At4g15790 (Uncharacterized protein), Arabidopsis thaliana

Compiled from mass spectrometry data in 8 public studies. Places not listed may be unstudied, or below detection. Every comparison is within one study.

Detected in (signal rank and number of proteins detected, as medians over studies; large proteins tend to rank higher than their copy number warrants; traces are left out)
• cultured cells | rank 1700 of 4700 (2 studies, 480 to 2800)
• seedling | rank 2600 of 5800 (3 studies, 1600 to 4100)
• whole plant | rank 3600 of 5400 (2 studies, 2900 to 4300)

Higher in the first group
• carbon starvation vs control with carbon, in Arabidopsis thaliana Col-0 plants: 2.6× (n=4)
• nitrogen starvation vs control with nitrogen, in atg5 knockout, in Arabidopsis thaliana plants: 2.2× (n=4)

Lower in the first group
• nitrogen starvation vs control with nitrogen, in atg8 nine-gene mutant, in Arabidopsis thaliana plants: 4× (n=4)

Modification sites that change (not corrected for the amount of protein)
• K53 ubiquitination (K-ε-GG) (AT4G15790): dexamethasone (10 µM, 6 h, VND7 induction) vs mock, in VND7-VP16-GR line, in 10-day-old Arabidopsis thaliana seedlings: 1.6× lower (n=4)